**LDBPK_331200, DUF7497 domain-containing protein in Leishmania donovani**

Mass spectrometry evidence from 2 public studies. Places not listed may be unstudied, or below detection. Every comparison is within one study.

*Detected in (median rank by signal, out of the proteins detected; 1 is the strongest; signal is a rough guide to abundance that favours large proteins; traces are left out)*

• cultured cells | #940 of 5800 (2 studies, 440 to 1500)
• axenic amastigotes | #1200 of 2500 (1 study)

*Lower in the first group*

• Leishmania donovani ornithine decarboxylase deletion (del-odc) promastigotes | 24 h putrescine starvation vs putrescine-supplemented 0 h | 2.1× (n=3)
• Leishmania donovani ornithine decarboxylase deletion (del-odc) promastigotes | 48 h putrescine starvation vs putrescine-supplemented 0 h | 3.8× (n=3)